dnaaf10, Dynein axonemal assembly factor 10 in Danio rerio

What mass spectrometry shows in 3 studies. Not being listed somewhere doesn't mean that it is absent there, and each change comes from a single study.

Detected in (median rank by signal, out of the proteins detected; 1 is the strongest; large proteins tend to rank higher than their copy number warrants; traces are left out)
* PAC2 cells | no. 2900 of 6400 (1 study)
* embryo | no. 2600 of 3800 (1 study)
* larval trunk | no. 4600 of 6800 (1 study)

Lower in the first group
* zebrafish PAC2 embryonic cell line cultured cells; day 28 (late stationary phase) vs day 4 (early exponential phase): 1.9x (n=3)
* zebrafish PAC2 embryonic cell line cultured cells; day 18 (early stationary phase) vs day 7 (mid-exponential phase): 1.8x (n=3)